CTHT_0072900 (Putative ubiquitin-protein), Chaetomium thermophilum [G0SHP6]

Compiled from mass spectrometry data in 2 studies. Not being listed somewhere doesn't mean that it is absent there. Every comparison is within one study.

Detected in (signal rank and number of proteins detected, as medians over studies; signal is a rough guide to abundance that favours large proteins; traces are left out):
* cultured cells  rank 550 of 5000 (1 study)

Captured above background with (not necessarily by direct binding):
* anti-FLAG pull-downs from Chaetomium thermophilum membranes; SND3-TwinStrep/CCDC47-FLAG pull-down vs wild-type control pull-down: quantified only in SND3/CCDC47 IP (n=4)
* ribosome-pellet fraction of anti-FLAG pull-downs from Chaetomium thermophilum membranes; SND3-TwinStrep/CCDC47-FLAG pull-down vs wild-type control pull-down, both in the ribosome-pellet fraction: quantified only in SND3/CCDC47 pellet (n=4)